**CFC21_008540, Uncharacterized protein, Triticum aestivum**

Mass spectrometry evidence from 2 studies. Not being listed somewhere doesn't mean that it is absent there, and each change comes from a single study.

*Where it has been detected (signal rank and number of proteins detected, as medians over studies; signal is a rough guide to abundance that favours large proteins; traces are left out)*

  sourdough bread (microbial community with Triticum aestivum) | rank 410 of 1800 (1 study)
  yeast bread (Triticum aestivum with Saccharomyces cerevisiae) | rank 590 of 1400 (1 study)
  sourdough (microbial community with Triticum aestivum) | rank 900 of 2500 (1 study)
  wheat flour | rank 1000 of 1900 (1 study)

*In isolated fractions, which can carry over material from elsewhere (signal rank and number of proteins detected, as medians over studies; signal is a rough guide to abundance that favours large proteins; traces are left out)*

  grain, chloroform-methanol extract | rank 10 of 81 (1 study)